## pyrF – Orotidine 5'-phosphate decarboxylase, Pseudomonas putida

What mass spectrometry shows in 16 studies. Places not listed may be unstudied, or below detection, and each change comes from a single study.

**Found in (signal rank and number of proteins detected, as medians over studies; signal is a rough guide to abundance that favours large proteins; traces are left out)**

• cultured cells: rank 740 of 2000 (16 studies, middle half 580 to 840)

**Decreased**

• acetate vs glucose as carbon source [Pseudomonas putida KT2440 wild-type strain cultures]: 2.2-fold (n=3)
• CRISPRi PP_0368+PP_0812+PP_0813+PP_0815 vs control strain [Pseudomonas putida KT2440 CRISPRi strains engineered for isoprenol production]: 2.2-fold (n=3)
• CRISPRi PP_0368+PP_0812+PP_0815+PP_2136 vs control strain [Pseudomonas putida KT2440 CRISPRi strains engineered for isoprenol production]: 2.1-fold (n=3)
• CRISPRi PP_0812+PP_0815+PP_2136 vs control strain [Pseudomonas putida KT2440 CRISPRi strains engineered for isoprenol production]: 1.5-fold (n=3)
• CRISPRi PP_0813+PP_0814+PP_0815 vs control strain [Pseudomonas putida KT2440 CRISPRi strains engineered for isoprenol production]: 1.7-fold (n=3)